**SQT1 – Ribosome assembly protein SQT1, Saccharomyces cerevisiae**

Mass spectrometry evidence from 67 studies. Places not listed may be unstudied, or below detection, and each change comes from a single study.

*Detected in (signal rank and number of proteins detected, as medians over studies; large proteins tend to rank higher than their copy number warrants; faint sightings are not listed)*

  cultured cells — #1300 of 3300 (60 studies, middle half 1000 to 1500)

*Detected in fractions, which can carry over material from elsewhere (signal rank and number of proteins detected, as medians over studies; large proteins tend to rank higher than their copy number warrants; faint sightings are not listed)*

  cultured cells, nucleus — #740 of 3300 (1 study)
  cultured cells, chromatin — #940 of 4300 (2 studies, 930 to 960)
  cultured cells, cytosol — #740 of 2600 (1 study)
  cultured cells, soluble fraction — #790 of 2700 (1 study)
  cultured cells, mitochondria — #1200 of 4100 (1 study)

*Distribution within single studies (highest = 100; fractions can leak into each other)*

  fractions of cultured cells: cytosol 100, 1,000 g pellet 49, 3,000 g pellet 47, 24,000 g pellet 39, down to 12,000 g pellet 35

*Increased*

  psr1 psr2 double deletion vs wild type — Saccharomyces cerevisiae P1 strain colonies grown 4 days on GMA medium — 1.5× (n=3)
  37 °C for 60 min vs 25 °C, Hsf1-depleted Msn2/4-deleted cells — Saccharomyces cerevisiae cells — 2.3× (n=3)
  Hsf1 depletion with Msn2/Msn4 deletion vs wild type, at 37 °C for 60 min — Saccharomyces cerevisiae cells — 2× (n=3)
  42 °C for 30 min vs 25 °C, control strain — Saccharomyces cerevisiae anchor-away strain cells — 2.5× (n=3)
  42 °C for 30 min vs 25 °C, Hsf1-depleted Msn2/4-deleted cells — Saccharomyces cerevisiae anchor-away strain cells — 2.7× (n=3)
  Hsf1 depletion with Msn2/Msn4 deletion vs control strain, at 37 °C for 30 min — Saccharomyces cerevisiae anchor-away strain cells — 1.9× (n=3)
  30 min recovery vs YPE growth, wild type — Saccharomyces cerevisiae cells — 1.7× (n=3)
  2 h recovery vs YPE growth, wild type — Saccharomyces cerevisiae cells — 2.3× (n=3)

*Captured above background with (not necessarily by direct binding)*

  Lsm1-TAP pull-down vs total extract — TAP-tag purifications from Saccharomyces cerevisiae cells vs total protein extract of Saccharomyces cerevisiae cells — 41× (n=3)